Polar metabolites in Caenorhabditis elegans L1 larvae carrying a rol-6 control transgene on empty-vector RNAi

Whole C. elegans L1 larvae carrying only the rol-6 co-injection marker were grown on bacteria expressing an empty RNAi vector, then fed for 4 hours before collection. Polar metabolites were extracted in cold acetonitrile, methanol and water and measured by hydrophilic interaction chromatography with negative-mode mass spectrometry against a library of standards. These animals are the reference strain for comparison with worms that overexpress the splicing factor RSP-6.

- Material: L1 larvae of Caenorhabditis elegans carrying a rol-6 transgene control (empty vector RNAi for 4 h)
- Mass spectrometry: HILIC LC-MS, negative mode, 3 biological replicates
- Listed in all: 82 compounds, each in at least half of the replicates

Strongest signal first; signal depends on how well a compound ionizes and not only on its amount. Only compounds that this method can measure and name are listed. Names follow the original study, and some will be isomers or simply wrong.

| rank | molecule |
| --- | --- |
| 1 | Uric acid |
| 2 | Pyruvic acid |
| 3 | Pantothenic acid |
| 4 | Pyroglutamic acid |
| 5 | Glutamic acid |
| 6 | Leucine |
| 7 | 3-Hydroxybutyric acid |
| 8 | Phenylalanine |
| 9 | Mevalonolactone |
| 10 | Alanine |
| 11 | Isoleucine |
| 12 | 4-Oxoproline |
| 13 | 4-Hydroxyphenyllactic acid |
| 14 | Valine |
| 15 | Glutamine |
| 16 | Xanthine |
| 17 | Aspartic acid |
| 18 | Tyrosine |
| 19 | Glycerol |
| 20 | Phenylpyruvic acid |
| 21 | 3-Phenyllactic acid |
| 22 | Hexosamine |
| 23 | Allantoin |
| 24 | Threonine |
| 25 | Guanine |
| 26 | N-Acetylmethionine |
| 27 | N-Acetylserine |
| 28 | Proline |
| 29 | Adenine |
| 30 | Hypoxanthine |
| 31 | Glycerol 3-phosphate |
| 32 | Gluconic acid |
| 33 | Asparagine |
| 34 | Serine |
| 35 | Methionine |
| 36 | N-Acetylglycine |
| 37 | Malic acid |
| 38 | N-Acetylglutamine |
| 39 | N-Formylmethionine |
| 40 | 3-Ureidopropionic acid |
| 41 | Orotic acid |
| 42 | Alanyl-glutamine |
| 43 | Indole-3-lactic acid |
| 44 | Taurine |
| 45 | Phosphocholine |
| 46 | Guanosine |
| 47 | Galactitol |
| 48 | Formiminoglutamic acid |
| 49 | Lumazine |
| 50 | Glutamyl-alanine |
| 51 | Kynurenine |
| 52 | Riboflavin |
| 53 | Glyceric acid |
| 54 | Phosphoethanolamine |
| 55 | Fumaric acid |
| 56 | Inosine |
| 57 | N-Formylglycine |
| 58 | Deoxycytidine |
| 59 | Ornithine |
| 60 | Uridine |
| 61 | Dihydroorotic acid |
| 62 | N-Acetyllysine |
| 63 | Adenosine |
| 64 | N-Acetylglutamic acid |
| 65 | N-Acetylaspartic acid |
| 66 | N-Acetylasparagine |
| 67 | 2-Oxoglutaric acid |
| 68 | Ophthalmic acid |
| 69 | Deoxyguanosine |
| 70 | 1-Methylhistidine |
| 71 | Hypotaurine |
| 72 | Citrulline |
| 73 | 3-Nitrotyrosine |
| 74 | Malonic acid |
| 75 | 2-Aminoadipic acid |
| 76 | Glucuronic acid |
| 77 | Glutamyl-serine |
| 78 | Phosphoserine |
| 79 | Cytidine |
| 80 | Ribose 5-phosphate |
| 81 | 2-Phosphoglyceric acid or 3-Phosphoglyceric acid |
| 82 | Oxalic acid |

Uric acid leads the list, followed by pyruvate, pantothenate and free amino acids such as glutamate, leucine and phenylalanine. Peak areas from this kind of measurement depend on how well each compound ionizes, so ranks across different metabolites are only a rough guide to their true amounts.